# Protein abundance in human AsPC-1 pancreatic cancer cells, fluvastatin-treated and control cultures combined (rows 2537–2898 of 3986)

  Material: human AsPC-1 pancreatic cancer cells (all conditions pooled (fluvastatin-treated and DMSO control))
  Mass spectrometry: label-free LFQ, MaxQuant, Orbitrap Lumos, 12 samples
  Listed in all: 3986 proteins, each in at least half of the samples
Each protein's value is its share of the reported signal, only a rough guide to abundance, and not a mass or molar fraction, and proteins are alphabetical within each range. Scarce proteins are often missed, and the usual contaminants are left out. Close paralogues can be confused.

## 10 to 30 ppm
  AAAS – Aladin
  AAMP – Angio-associated migratory cell protein
  ABHD12 – Lysophosphatidylserine lipase ABHD12
  ACAD10 – Acyl-CoA dehydrogenase family member 10
  ACADSB – Short/branched chain specific acyl-CoA dehydrogenase, mitochondrial
  ADAM9 – Disintegrin and metalloproteinase domain-containing protein 9
  AFG2B – ATPase family gene 2 protein homolog B
  AGPAT5 – 1-acyl-sn-glycerol-3-phosphate acyltransferase epsilon
  AKAP8 – A-kinase anchor protein 8
  ALDH4A1 – Delta-1-pyrroline-5-carboxylate dehydrogenase, mitochondrial
  AMPD2 – AMP deaminase 2
  ANAPC1 – Anaphase-promoting complex subunit 1
  ANKMY2 – Ankyrin repeat and MYND domain-containing protein 2
  APPL1 – DCC-interacting protein 13-alpha
  ARAF – Serine/threonine-protein kinase A-Raf
  ARAP1 – Arf-GAP with Rho-GAP domain, ANK repeat and PH domain-containing protein 1
  ARF6 – ADP-ribosylation factor 6
  ARFGAP1 – ADP-ribosylation factor GTPase-activating protein 1
  ARHGAP27 – Rho GTPase-activating protein 27
  ARHGAP35 – Rho GTPase-activating protein 35
  ASH2L – Set1/Ash2 histone methyltransferase complex subunit ASH2
  ASS1 – Argininosuccinate synthase
  ATG16L1 – Autophagy-related protein 16-1
  ATR – Serine/threonine-protein kinase ATR
  AUP1 – Lipid droplet-regulating VLDL assembly factor AUP1
  B3GLCT – Beta-1,3-glucosyltransferase
  BACC1 – BPTF-associated chromatin complex component 1
  BAG3 – BAG family molecular chaperone regulator 3
  BCL2L13 – Bcl-2-like protein 13
  BRAP – BRCA1-associated protein
  BRAT1 – Integrator complex assembly factor BRAT1
  BTF3L4 – Transcription factor BTF3 homolog 4
  BUD23 – 18S rRNA (guanine-N(7))-methyltransferase
  BYSL – Bystin
  C17orf75 – Protein Njmu-R1
  C8orf33 – UPF0488 protein C8orf33
  CAP2 – Adenylyl cyclase-associated protein 2
  CAPN5 – Calpain-5
  CASP6 – Caspase-6
  CBFB – Core-binding factor subunit beta
  CBX5 – Chromobox protein homolog 5
  CCDC22 – Coiled-coil domain-containing protein 22
  CCDC43 – Coiled-coil domain-containing protein 43
  CCNK – Cyclin-K
  CCS – Copper chaperone for superoxide dismutase
  CD55 – Complement decay-accelerating factor
  CDCP1 – CUB domain-containing protein 1
  CDK5RAP3 – CDK5 regulatory subunit-associated protein 3
  CETN2 – Centrin-2
  CHAMP1 – Chromosome alignment-maintaining phosphoprotein 1
  CHTF18 – Chromosome transmission fidelity protein 18 homolog
  CIP2A – Protein CIP2A
  CKS2 – Cyclin-dependent kinases regulatory subunit 2
  CLTB – Clathrin light chain B
  CMTR1 – Cap-specific mRNA (nucleoside-2'-O-)-methyltransferase 1
  CNOT2 – CCR4-NOT transcription complex subunit 2
  CNTFR – Ciliary neurotrophic factor receptor subunit alpha
  COG7 – Conserved oligomeric Golgi complex subunit 7
  COMMD9 – COMM domain-containing protein 9
  CORO1A – Coronin-1A
  COX20 – Cytochrome c oxidase assembly protein COX20, mitochondrial
  CREBBP – CREB-binding protein
  CST3 – Cystatin-C
  CUTC – Copper homeostasis protein cutC homolog
  DCK – Deoxycytidine kinase
  DCP1A – mRNA-decapping enzyme 1A
  DDX24 – ATP-dependent RNA helicase DDX24
  DDX56 – Probable ATP-dependent RNA helicase DDX56
  DHX38 – Pre-mRNA-splicing factor ATP-dependent RNA helicase PRP16
  DLGAP4 – Disks large-associated protein 4
  DNAJC3 – DnaJ homolog subfamily C member 3
  DNMBP – Dynamin-binding protein
  DNTTIP1 – Deoxynucleotidyltransferase terminal-interacting protein 1
  DOCK7 – Dedicator of cytokinesis protein 7
  DOCK9 – Dedicator of cytokinesis protein 9
  EDC3 – Enhancer of mRNA-decapping protein 3
  EFL1 – Elongation factor-like GTPase 1
  EHD2 – EH domain-containing protein 2
  EHMT2 – Histone-lysine N-methyltransferase EHMT2
  EIF2B5 – Translation initiation factor eIF2B subunit epsilon
  EIF4G3 – Eukaryotic translation initiation factor 4 gamma 3
  ELMO2 – Engulfment and cell motility protein 2
  EMC2 – ER membrane protein complex subunit 2
  EMD – Emerin
  EML3 – Echinoderm microtubule-associated protein-like 3
  ENTPD5 – Nucleoside diphosphate phosphatase ENTPD5
  EXOC3 – Exocyst complex component 3
  EXOC7 – Exocyst complex component 7
  EXOC8 – Exocyst complex component 8
  EXOSC1 – Exosome complex component CSL4
  F11R – Junctional adhesion molecule A
  FAHD1 – Oxaloacetate tautomerase FAHD1, mitochondrial
  FAHD2A/FAHD2B – Oxaloacetate tautomerase FAHD2A, mitochondrial
  FAR1 – Fatty acyl-CoA reductase 1
  FASTKD2 – FAST kinase domain-containing protein 2, mitochondrial
  FASTKD5 – FAST kinase domain-containing protein 5, mitochondrial
  FBXL18 – F-box/LRR-repeat protein 18
  FBXO22 – F-box only protein 22
  FLAD1 – FAD synthase
  FNBP1L – Formin-binding protein 1-like
  FNTA – Protein farnesyltransferase/geranylgeranyltransferase type-1 subunit alpha
  FTH1 – Ferritin heavy chain
  FXR2 – RNA-binding protein FXR2
  GALNT1 – Polypeptide N-acetylgalactosaminyltransferase 1
  GATAD2A – Transcriptional repressor p66-alpha
  GATD1 – Glutamine amidotransferase-like class 1 domain-containing protein 1
  GCAT – 2-amino-3-ketobutyrate coenzyme A ligase, mitochondrial
  GGPS1 – Geranylgeranyl pyrophosphate synthase
  GLTP – Glycolipid transfer protein
  GNAI3 – Guanine nucleotide-binding protein G(i) subunit alpha-3
  GPT2 – Alanine aminotransferase 2
  GSTZ1 – Maleylacetoacetate isomerase
  GTF2E2 – Transcription initiation factor IIE subunit beta
  GTF3C3 – General transcription factor 3C polypeptide 3
  GTPBP1 – GTP-binding protein 1
  H2AC6/H2AC25/H2AC4 – Histone H2A type 1-C
  HACL1 – 2-hydroxyacyl-CoA lyase 1
  HARS2 – Histidine--tRNA ligase, mitochondrial
  HDDC2 – 5'-deoxynucleotidase HDDC2
  HEBP2 – Heme-binding protein 2
  HIF1AN – Hypoxia-inducible factor 1-alpha inhibitor
  HLA-A/HLA-H – HLA class I histocompatibility antigen, A alpha chain
  HM13 – Signal peptide peptidase
  HPGD – 15-hydroxyprostaglandin dehydrogenase [NAD(+)]
  IKBIP – Inhibitor of nuclear factor kappa-B kinase-interacting protein
  INPPL1 – Phosphatidylinositol 3,4,5-trisphosphate 5-phosphatase 2
  INTS1 – Integrator complex subunit 1
  INTS7 – Integrator complex subunit 7
  IST1 – IST1 homolog
  ITGB5 – Integrin beta-5
  KANK2 – KN motif and ankyrin repeat domain-containing protein 2
  KIF22 – Kinesin-like protein KIF22
  KIF23 – Kinesin-like protein KIF23
  KIF2C – Kinesin-like protein KIF2C
  L2HGDH – L-2-hydroxyglutarate dehydrogenase, mitochondrial
  LAMP2 – Lysosome-associated membrane glycoprotein 2
  LARP4 – La-related protein 4
  LAS1L – Ribosomal biogenesis protein LAS1L
  LDLR – Low-density lipoprotein receptor
  LEO1 – RNA polymerase-associated protein LEO1
  LGALSL – Galectin-related protein
  LMAN1 – Protein ERGIC-53
  LRPAP1 – Alpha-2-macroglobulin receptor-associated protein
  LRRC1 – Leucine-rich repeat-containing protein 1
  LRRFIP2 – Leucine-rich repeat flightless-interacting protein 2
  LUZP1 – Leucine zipper protein 1
  LYZ – Lysozyme C
  MADD – MAP kinase-activating death domain protein
  MAGT1 – Dolichyl-diphosphooligosaccharide--protein glycosyltransferase subunit MAGT1
  MAIP1 – m-AAA protease-interacting protein 1, mitochondrial
  MAN2A1 – Alpha-mannosidase 2
  MAOB – Amine oxidase [flavin-containing] B
  MCAT – Malonyl-CoA-acyl carrier protein transacylase, mitochondrial
  ME1 – NADP-dependent malic enzyme
  ME3 – NADP-dependent malic enzyme, mitochondrial
  MECR – Enoyl-[acyl-carrier-protein] reductase, mitochondrial
  MEPCE – 7SK snRNA methylphosphate capping enzyme
  METTL13 – eEF1A lysine and N-terminal methyltransferase
  METTL3 – N(6)-adenosine-methyltransferase catalytic subunit METTL3
  MICU2 – Calcium uptake protein 2, mitochondrial
  MINPP1 – Multiple inositol polyphosphate phosphatase 1
  MLH1 – DNA mismatch repair protein Mlh1
  MLST8 – Target of rapamycin complex subunit LST8
  MMGT1 – ER membrane protein complex subunit 5
  MOCS3 – Adenylyltransferase and sulfurtransferase MOCS3
  MPG – DNA-3-methyladenine glycosylase
  MPHOSPH10 – U3 small nucleolar ribonucleoprotein protein MPP10
  MRM3 – rRNA methyltransferase 3, mitochondrial
  MRPL14 – Large ribosomal subunit protein uL14m
  MRPL20 – Large ribosomal subunit protein bL20m
  MRPL28 – Large ribosomal subunit protein bL28m
  MRPL38 – Large ribosomal subunit protein mL38
  MRPL40 – Large ribosomal subunit protein mL40
  MRPL43 – Large ribosomal subunit protein mL43
  MRPL48 – Large ribosomal subunit protein mL48
  MRPL52 – Large ribosomal subunit protein mL52
  MRPS10 – Small ribosomal subunit protein uS10m
  MRPS11 – Small ribosomal subunit protein uS11m
  MRPS12 – Small ribosomal subunit protein uS12m
  MRPS18C – Small ribosomal subunit protein bS18m
  MRPS2 – Small ribosomal subunit protein uS2m
  MSRB2 – Methionine-R-sulfoxide reductase B2, mitochondrial
  MT-CO1 – Cytochrome c oxidase subunit 1
  MTHFD2 – Bifunctional methylenetetrahydrofolate dehydrogenase/cyclohydrolase, mitochondrial
  MTMR1 – Phosphatidylinositol-3-phosphate phosphatase MTMR1
  MTUS1 – Microtubule-associated tumor suppressor 1
  MYCBP – c-Myc-binding protein
  MYL1/MYL3 – Myosin light chain 1/3, skeletal muscle isoform
  NARS2 – Asparaginyl-tRNA synthetase
  NBEAL2 – Neurobeachin-like protein 2
  NCLN – BOS complex subunit NCLN
  NCOA5 – Nuclear receptor coactivator 5
  NCOR1 – Nuclear receptor corepressor 1
  NDE1 – Nuclear distribution protein nudE homolog 1
  NDUFA6 – NADH dehydrogenase [ubiquinone] 1 alpha subcomplex subunit 6
  NEK9 – Serine/threonine-protein kinase Nek9
  NEMF – Ribosome quality control complex subunit NEMF
  NFIC – Nuclear factor 1 C-type
  NFKB2 – Nuclear factor NF-kappa-B p100 subunit
  NME3 – Nucleoside diphosphate kinase 3
  NOB1 – RNA-binding protein NOB1
  NOL11 – Nucleolar protein 11
  NQO2 – Ribosyldihydronicotinamide dehydrogenase [quinone]
  NR2C2AP – Nuclear receptor 2C2-associated protein
  NTMT1 – N-terminal Xaa-Pro-Lys N-methyltransferase 1
  NUDT9 – ADP-ribose pyrophosphatase, mitochondrial
  NUP160 – Nuclear pore complex protein Nup160
  NUP35 – Nucleoporin NUP35
  NUP43 – Nucleoporin Nup43
  NUP58 – Nucleoporin p58/p45
  NUP85 – Nuclear pore complex protein Nup85
  OAS1 – 2'-5'-oligoadenylate synthase 1
  OCIAD2 – OCIA domain-containing protein 2
  ORC3 – Origin recognition complex subunit 3
  OSBPL10 – Oxysterol-binding protein-related protein 10
  PACS1 – Phosphofurin acidic cluster sorting protein 1
  PAK4 – Serine/threonine-protein kinase PAK 4
  PALS2 – Protein PALS2
  PANK4 – 4'-phosphopantetheine phosphatase
  PCM1 – Pericentriolar material 1 protein
  PDCD2L – Programmed cell death protein 2-like
  PEF1 – Peflin
  PELO – Protein pelota homolog
  PGPEP1 – Pyroglutamyl-peptidase 1
  PHLDA1 – Pleckstrin homology-like domain family A member 1
  PIN1 – Peptidyl-prolyl cis-trans isomerase NIMA-interacting 1
  PKP2 – Plakophilin-2
  PLCG1 – 1-phosphatidylinositol 4,5-bisphosphate phosphodiesterase gamma-1
  PLEKHA1 – Pleckstrin homology domain-containing family A member 1
  PNKP – Bifunctional polynucleotide phosphatase/kinase
  POLDIP3 – Polymerase delta-interacting protein 3
  POLR1D – DNA-directed RNA polymerases I and III subunit RPAC2
  POLR2G – DNA-directed RNA polymerase II subunit RPB7
  POLR2L – DNA-directed RNA polymerases I, II, and III subunit RPABC5
  POU2F1/POU2F3/POU2F2 – POU domain, class 2, transcription factor 1
  PPIE – Peptidyl-prolyl cis-trans isomerase E
  PPIG – Peptidyl-prolyl cis-trans isomerase G
  PPIP5K2 – Inositol hexakisphosphate and diphosphoinositol-pentakisphosphate kinase 2
  PPP1R10 – Serine/threonine-protein phosphatase 1 regulatory subunit 10
  PPP2R5C – Serine/threonine-protein phosphatase 2A 56 kDa regulatory subunit gamma isoform
  PPP6R1 – Serine/threonine-protein phosphatase 6 regulatory subunit 1
  PPT1 – Palmitoyl-protein thioesterase 1
  PQBP1 – Polyglutamine-binding protein 1
  PRCC – Proline-rich protein PRCC
  PREB – Guanine nucleotide-exchange factor SEC12
  PRKCD – Protein kinase C delta type
  PSME4 – Proteasome activator complex subunit 4
  PTGIS – Prostacyclin synthase
  PTP4A2 – Protein tyrosine phosphatase type IVA 2
  PTPN6 – Tyrosine-protein phosphatase non-receptor type 6
  PUDP – Pseudouridine-5'-phosphatase
  RABEPK – Rab9 effector protein with kelch motifs
  RAD23A – UV excision repair protein RAD23 homolog A
  RAP2C – Ras-related protein Rap-2c
  RAPH1 – Ras-associated and pleckstrin homology domains-containing protein 1
  RBBP5 – Retinoblastoma-binding protein 5
  RBM28 – RNA-binding protein 28
  RBM42 – RNA-binding protein 42
  RBM7 – RNA-binding protein 7
  RBMS1/RBMS3 – RNA-binding motif, single-stranded-interacting protein 1
  RDH10 – Retinol dehydrogenase 10
  RNF2 – E3 ubiquitin-protein ligase RING2
  RNF40 – E3 ubiquitin-protein ligase BRE1B
  RNMT – mRNA cap guanine-N(7) methyltransferase
  RRAS – Ras-related protein R-Ras
  RRP1 – Ribosomal RNA processing protein 1 homolog A
  RRP1B – Ribosomal RNA processing protein 1 homolog B
  RRP8 – Ribosomal RNA-processing protein 8
  RRS1 – Ribosome biogenesis regulatory protein homolog
  RTF2 – Replication termination factor 2
  SBNO1 – Protein strawberry notch homolog 1
  SCRN2 – Secernin-2
  SDF2L1 – Stromal cell-derived factor 2-like protein 1
  SDHB – Succinate dehydrogenase [ubiquinone] iron-sulfur subunit, mitochondrial
  SEC14L2 – SEC14-like protein 2
  SEC61A1 – Protein transport protein Sec61 subunit alpha isoform 1
  SEC63 – Translocation protein SEC63 homolog
  SFXN3 – Sideroflexin-3
  SGPL1 – Sphingosine-1-phosphate lyase 1
  SH3KBP1 – SH3 domain-containing kinase-binding protein 1
  SHOC2 – Leucine-rich repeat protein SHOC-2
  SHROOM1 – Protein Shroom1
  SHTN1 – Shootin-1
  SLC25A10 – Mitochondrial dicarboxylate carrier
  SLC38A2 – Sodium-coupled neutral amino acid symporter 2
  SMARCC1 – SWI/SNF complex subunit SMARCC1
  SMN1 – Survival motor neuron protein
  SMYD5 – Protein-lysine N-trimethyltransferase SMYD5
  SNAP23 – Synaptosomal-associated protein 23
  SNF8 – Vacuolar-sorting protein SNF8
  SP100 – Nuclear autoantigen Sp-100
  SPAG7 – Sperm-associated antigen 7
  SPRYD4 – SPRY domain-containing protein 4
  SRGAP1 – SLIT-ROBO Rho GTPase-activating protein 1
  SRXN1 – Sulfiredoxin-1
  SSU72 – RNA polymerase II subunit A C-terminal domain phosphatase SSU72
  STIM1 – Stromal interaction molecule 1
  STRN4 – Striatin-4
  STXBP3 – Syntaxin-binding protein 3
  SUPV3L1 – ATP-dependent RNA helicase SUPV3L1, mitochondrial
  SYAP1 – Synapse-associated protein 1
  TAF15 – TATA-binding protein-associated factor 2N
  TANC1 – Protein TANC1
  TBC1D10B – TBC1 domain family member 10B
  TBC1D13 – TBC1 domain family member 13
  TBC1D2 – TBC1 domain family member 2A
  TBC1D9B – TBC1 domain family member 9B
  TECPR1 – Tectonin beta-propeller repeat-containing protein 1
  TEP1 – Telomerase protein component 1
  THEM4 – Acyl-coenzyme A thioesterase THEM4
  THNSL1 – Threonine synthase-like 1
  THOC5 – THO complex subunit 5
  THOC7 – THO complex subunit 7
  THUMPD3 – tRNA (guanine(6)-N(2))-methyltransferase THUMP3
  TIGAR – Fructose-2,6-bisphosphatase TIGAR
  TJP3 – Tight junction protein ZO-3
  TOLLIP – Toll-interacting protein
  TOM1 – Target of Myb1 membrane trafficking protein
  TOM1L2 – TOM1-like protein 2
  TOR1AIP2 – Torsin-1A-interacting protein 2
  TP53BP1 – TP53-binding protein 1
  TP53RK – EKC/KEOPS complex subunit TP53RK
  TRAF2 – TNF receptor-associated factor 2
  TRIM56 – E3 ubiquitin-protein ligase TRIM56
  TRIR – Telomerase RNA component interacting RNase
  TRMT1L – tRNA (guanine(27)-N(2))-dimethyltransferase
  TRMT5 – tRNA (guanine(37)-N(1))-methyltransferase
  TSPAN8 – Tetraspanin-8
  TTC9C – Tetratricopeptide repeat protein 9C
  TXLNA – Alpha-taxilin
  TXNRD2 – Thioredoxin reductase 2, mitochondrial
  UBE2A – Ubiquitin-conjugating enzyme E2 A
  UBE2G1 – Ubiquitin-conjugating enzyme E2 G1
  UBE2G2 – Ubiquitin-conjugating enzyme E2 G2
  UBE2O – (E3-independent) E2 ubiquitin-conjugating enzyme
  UBE3C – Ubiquitin-protein ligase E3C
  UBFD1 – Ubiquitin domain-containing protein UBFD1
  UBTF – Nucleolar transcription factor 1
  UBXN7 – UBX domain-containing protein 7
  UCHL3 – Ubiquitin carboxyl-terminal hydrolase isozyme L3
  UCK2 – Uridine-cytidine kinase 2
  UNC93B1 – Protein unc-93 homolog B1
  USP8 – Ubiquitin carboxyl-terminal hydrolase 8
  UTP18 – U3 small nucleolar RNA-associated protein 18 homolog
  UTP20 – Small subunit processome component 20 homolog
  VPS4A – Vacuolar protein sorting-associated protein 4A
  VPS50 – Syndetin
  VWA8 – von Willebrand factor A domain-containing protein 8
  WASHC3 – WASH complex subunit 3
  WDFY1 – WD repeat and FYVE domain-containing protein 1
  WDHD1 – WD repeat and HMG-box DNA-binding protein 1
  WDR26 – WD repeat-containing protein 26
  WDR3 – WD repeat-containing protein 3
  WDR75 – WD repeat-containing protein 75
  WIPF2 – WAS/WASL-interacting protein family member 2
  XAB2 – Pre-mRNA-splicing factor SYF1
  YTHDF1 – YTH domain-containing family protein 1
  YY1 – Transcriptional repressor protein YY1
  ZC3H11A – Zinc finger CCCH domain-containing protein 11A
  ZC3H4 – Zinc finger CCCH domain-containing protein 4
  ZMPSTE24 – CAAX prenyl protease 1 homolog
  ZNF598 – E3 ubiquitin-protein ligase ZNF598